Title: LYPLA1 (Abhydrolase_2 domain-containing protein) in Gallus gallus [A0A1D5P263]

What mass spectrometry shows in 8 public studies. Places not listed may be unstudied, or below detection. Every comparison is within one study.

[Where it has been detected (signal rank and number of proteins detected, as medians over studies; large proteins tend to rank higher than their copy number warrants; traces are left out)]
chondrogenic micromass culture	rank 1000 of 5900 (1 study)
brain	rank 1200 of 6300 (1 study)
DT40 cells	rank 1200 of 5100 (2 studies, 1100 to 1300)
embryonic fibroblasts	rank 810 of 2300 (1 study)
liver	rank 1300 of 5300 (1 study)
midbrain	rank 2200 of 5800 (1 study)
bursa of Fabricius (Gallus gallus with Reticuloendotheliosis virus)	rank 2800 of 5600 (1 study)

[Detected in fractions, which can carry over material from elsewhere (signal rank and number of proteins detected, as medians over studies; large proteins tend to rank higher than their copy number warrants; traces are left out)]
DT40 cells, chromatin	rank 1300 of 5700 (1 study)

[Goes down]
day 15 vs day 1 of chondrogenic culture — chondrogenic micromass cultures from chicken embryonic limb bud chondroprogenitor cells — 2.3x (n=3)